Erc1 – ELKS/Rab6-interacting/CAST family member 1 in Mus musculus (entries 1 to 156 of 312)

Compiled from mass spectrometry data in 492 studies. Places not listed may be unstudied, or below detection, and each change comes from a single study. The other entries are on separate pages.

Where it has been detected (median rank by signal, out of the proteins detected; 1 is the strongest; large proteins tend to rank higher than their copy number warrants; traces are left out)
cultured hippocampal neurons  no. 240 of 4400 (1 study)
Purkinje cells  no. 260 of 2600 (1 study)
ML-1 cells  no. 430 of 7000 (1 study)
cortical neurons (Mus musculus with West Nile virus)  no. 370 of 4800 (1 study)
B16-F10 cells  no. 690 of 7400 (1 study)
primary neurons  no. 800 of 9200 (1 study)
embryo head  no. 780 of 7400 (1 study)
liver sinusoidal endothelial cells  no. 740 of 6500 (1 study)
Hepa 1-6 cells  no. 840 of 7800 (1 study)
diaphragm  no. 760 of 6100 (1 study)
glomeruli  no. 980 of 9700 (1 study)
lung fibroblasts  no. 930 of 7100 (1 study)
MH22a cells  no. 880 of 6300 (1 study)
lung adenocarcinoma cells  no. 890 of 5500 (1 study)
forebrain  no. 1000 of 7600 (1 study)
E0771 cells  no. 960 of 6000 (1 study)
skin fibroblasts  no. 940 of 5400 (1 study)
bEnd.3 cells  no. 960 of 5300 (2 studies, 640 to 1300)
cerebellum  no. 900 of 4500 (10 studies, middle half 680 to 1000)
cortico-hippocampal neurons  no. 840 of 3800 (1 study)
mixed forebrain culture  no. 810 of 3300 (1 study)
hippocampal neurons  no. 1200 of 7300 (2 studies, 1200 to 1300)
cortical neurons  no. 1000 of 4900 (9 studies, middle half 590 to 1200)
podocytes  no. 1100 of 5500 (2 studies, 1000 to 1100)
thalamus  no. 1400 of 8800 (1 study)
prefrontal cortex  no. 1200 of 5600 (4 studies, 1000 to 1500)
B16 cells  no. 1200 of 5600 (1 study)
ovary  no. 1300 of 6900 (2 studies, 620 to 2000)
glomerular endothelial cells  no. 1000 of 4000 (1 study)
cardiac endothelial cells  no. 760 of 2100 (1 study)
cortical cultures (Mus musculus with Human alphaherpesvirus 1)  no. 1100 of 4100 (1 study)
mesangial cells  no. 1000 of 3500 (1 study)
posterior presomitic mesoderm  no. 1600 of 7400 (1 study)
nucleus pulposus  no. 1200 of 4300 (1 study)
fibroblasts  no. 1500 of 6400 (2 studies, 480 to 2500)
hippocampal slice culture  no. 780 of 1800 (1 study)
kidney glomerulus  no. 1800 of 8800 (1 study)
CLU177 cells  no. 1200 of 4100 (1 study)
cortical cultures  no. 1300 of 4200 (1 study)
spermatogonia  no. 1500 of 5900 (2 studies, 1400 to 1600)
NIH-3T3 cells  no. 1400 of 5300 (6 studies, 580 to 2600)
anterior presomitic mesoderm  no. 1700 of 7500 (1 study)
somites  no. 1700 of 7500 (1 study)
spinal cord stem cell cultures  no. 1400 of 4900 (1 study)
hepatocytes  no. 1500 of 5300 (4 studies, 680 to 2600)
glomerulus  no. 1500 of 5100 (4 studies, 1200 to 2200)
mammary tumor cells  no. 1100 of 2700 (1 study)
heart left ventricle  no. 1500 of 4700 (2 studies, 1200 to 1900)
B cells  no. 2000 of 7500 (1 study)
bone marrow-derived macrophages  no. 1800 of 6300 (5 studies, 1100 to 4400)
brain  no. 1700 of 5500 (38 studies, middle half 1100 to 2300)
striatum  no. 1700 of 5700 (7 studies, 750 to 2200)
embryonic cerebral cortex  no. 1800 of 6200 (2 studies, 1800 to 1900)
mIMCD-3 cells  no. 1700 of 5100 (2 studies, 1400 to 2000)
embryo  no. 1800 of 5700 (1 study)
hippocampus  no. 1700 of 4800 (31 studies, middle half 1300 to 2400)
hepatoma cells  no. 2200 of 8600 (1 study)
dorsal root ganglion  no. 2200 of 7900 (3 studies, 1100 to 3700)
3T3-L1 adipocytes  no. 1300 of 3000 (1 study)
thoracic aorta  no. 2200 of 7900 (1 study)
tenocytes  no. 1900 of 6200 (1 study)
liver endothelial cells  no. 1600 of 4100 (1 study)
primary hepatocytes  no. 1700 of 4900 (2 studies, 1200 to 2300)
LLC cells  no. 1800 of 5500 (1 study)
gonadal adipose tissue  no. 2000 of 6400 (1 study)
Th17 cells  no. 1900 of 6000 (1 study)
cerebral cortex  no. 1900 of 5600 (12 studies, middle half 1700 to 2400)
liver  no. 1800 of 5200 (74 studies, middle half 1100 to 2600)
neocortex  no. 1800 of 5100 (1 study)
head  no. 1900 of 5800 (1 study)
neural stem cells  no. 2000 of 6200 (2 studies, 1800 to 2300)
fetal liver HSPCs  no. 1500 of 3300 (1 study)
lung  no. 2000 of 5800 (17 studies, middle half 1600 to 2300)
Th2 cells  no. 2200 of 7200 (2 studies, 1500 to 2900)
spermatocytes  no. 2300 of 7000 (1 study)
frontal cortex  no. 2000 of 5400 (2 studies, 1600 to 2300)
olfactory bulb  no. 2000 of 5200 (2 studies, 1600 to 2300)
aorta  no. 1800 of 4400 (3 studies, 1800 to 2300)
colon epithelial cells  no. 2300 of 6800 (3 studies, 1800 to 2700)
large intestine  no. 2400 of 7300 (1 study)
embryonic fibroblasts  no. 2200 of 6400 (22 studies, middle half 1700 to 2700)
midbrain  no. 2000 of 5100 (1 study)
CGR8 cells  no. 2200 of 6000 (1 study)
sciatic nerve  no. 1900 of 4500 (5 studies, 1100 to 2200)
colon  no. 2600 of 8200 (4 studies, 1400 to 4000)
heart  no. 1900 of 4600 (19 studies, middle half 1400 to 2800)
activated CD4+ T cells  no. 2000 of 4600 (2 studies, 1400 to 2500)
small intestine  no. 2100 of 5200 (1 study)
muscle stem cells  no. 2200 of 5900 (2 studies, 1700 to 2700)
testis  no. 2800 of 8900 (2 studies, 1900 to 3700)
MPC3 cells  no. 1500 of 2500 (1 study)
pancreas  no. 2700 of 7900 (1 study)
skeletal muscle  no. 1800 of 3700 (9 studies, middle half 1400 to 2100)
brainstem  no. 2100 of 5000 (2 studies, 960 to 3300)
reticulocytes  no. 1500 of 2500 (1 study)
tail tendon  no. 1500 of 2300 (1 study)
neuroblastoma tumor  no. 2800 of 8200 (2 studies, 2200 to 3400)
neural progenitor cells  no. 2100 of 4600 (2 studies, 1200 to 3000)
muscle  no. 1800 of 3500 (2 studies)
induced regulatory T cells  no. 1900 of 3800 (1 study)
cortex  no. 2000 of 4200 (1 study)
left atrium  no. 2300 of 5300 (2 studies, 2100 to 2400)
lung tumor  no. 2300 of 5500 (1 study)
neural retina  no. 2500 of 6200 (2 studies, 2400 to 2600)
spinal cord  no. 2300 of 5300 (2 studies, 1400 to 3200)
lymph node T cells  no. 2700 of 7000 (1 study)
peripheral nerve  no. 1700 of 2900 (1 study)
reprogrammed hepatocytes  no. 2000 of 3800 (1 study)
nucleus accumbens  no. 2300 of 5400 (1 study)
muscle-tendon junction  no. 1900 of 3400 (1 study)
brain endothelial cells  no. 2300 of 4900 (4 studies, 1600 to 3000)
cortical astrocytes  no. 2600 of 6500 (1 study)
KPK cells  no. 1900 of 3700 (1 study)
pericytes  no. 2300 of 5000 (1 study)
kidney tubules  no. 2500 of 6100 (2 studies, 2000 to 3100)
cardiac outflow tract  no. 2600 of 6200 (1 study)
left ventricle  no. 2300 of 4800 (5 studies, 1400 to 3100)
right ventricle  no. 2300 of 4900 (3 studies, 2200 to 3100)
spinal cord neural stem cells  no. 2400 of 5400 (1 study)
epididymal white adipose tissue  no. 2500 of 5500 (4 studies, 1400 to 3200)
kidney  no. 2500 of 5800 (16 studies, middle half 2300 to 3200)
tendon  no. 1800 of 3000 (2 studies, 1200 to 2400)
right atrium  no. 2500 of 5500 (2 studies, 2300 to 2600)
C2C12 myotubes  no. 2400 of 5300 (2 studies, 1800 to 3100)
embryonic stem cells  no. 2400 of 5200 (21 studies, middle half 1700 to 2800)
GT1-7 cells  no. 2100 of 3700 (1 study)
C2C12 cells  no. 2700 of 6100 (2 studies, 2600 to 2700)
BMA3.1A7 cells  no. 2600 of 5500 (1 study)
heart infarct border zone  no. 1900 of 2900 (1 study)
circle of Willis  no. 2200 of 4000 (1 study)
visceral adipose tissue  no. 2700 of 6300 (2 studies, 1700 to 3800)
astrocytes  no. 2900 of 6800 (2 studies, 2200 to 3500)
cortical GFP-negative cells  no. 2400 of 4700 (1 study)
retina  no. 2600 of 5400 (6 studies, 1700 to 2700)
γδT17 cells  no. 2800 of 6100 (1 study)
iKras PDAC cells  no. 2600 of 5100 (1 study)
cancer-associated fibroblasts  no. 2700 of 5500 (1 study)
intestine  no. 3200 of 7800 (2 studies, 2800 to 3600)
lens  no. 2000 of 3200 (1 study)
Ba/F3 cells  no. 2700 of 5300 (2 studies, 2300 to 3100)
LM3 cells  no. 2800 of 5800 (1 study)
pancreatic cancer cells  no. 3100 of 7100 (1 study)
spleen  no. 3300 of 7500 (7 studies, 2100 to 5300)
gastruloids  no. 2700 of 5000 (1 study)
IMG microglial cells  no. 3400 of 8100 (1 study)
Pfa1 cells  no. 2400 of 4100 (1 study)
KP-1 cells  no. 2300 of 3600 (1 study)
round spermatids  no. 3200 of 7000 (1 study)
subcutaneous adipose tissue  no. 3000 of 6200 (2 studies, 2300 to 3700)
stomach  no. 3400 of 7700 (3 studies, 2400 to 3400)
pluripotent stem cells  no. 3200 of 7000 (1 study)
intestinal crypts  no. 2500 of 4100 (1 study)
MutuDC cells  no. 3100 of 6400 (1 study)
soleus muscle  no. 2700 of 5000 (3 studies, 2400 to 2800)
colon epithelium (Mus musculus with Citrobacter rodentium)  no. 3100 of 6300 (1 study)
dentate gyrus granule cell layer  no. 2400 of 3700 (1 study)